**SFPQ – Splicing factor proline and glutamine rich in Equus caballus**

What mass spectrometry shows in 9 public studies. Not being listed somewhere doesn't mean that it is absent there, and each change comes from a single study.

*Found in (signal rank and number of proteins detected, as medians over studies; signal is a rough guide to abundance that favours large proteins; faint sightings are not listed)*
endometrium	rank 110 of 2000 (1 study)
myofibroblasts	rank 420 of 3200 (1 study)
dental pulp	rank 260 of 880 (1 study)
right ventricle	rank 740 of 4600 (1 study)
left ventricle	rank 780 of 4500 (1 study)
yolk sac fluid	rank 300 of 660 (1 study)
superficial digital flexor tendon	rank 1200 of 4600 (1 study)
articular cartilage	rank 1100 of 3000 (1 study)
common digital extensor tendon	rank 1300 of 3800 (1 study)
right atrium	rank 1300 of 3900 (2 studies, 750 to 1800)
deep digital flexor tendon	rank 1400 of 3900 (1 study)
left atrium	rank 1400 of 3100 (3 studies, 780 to 1900)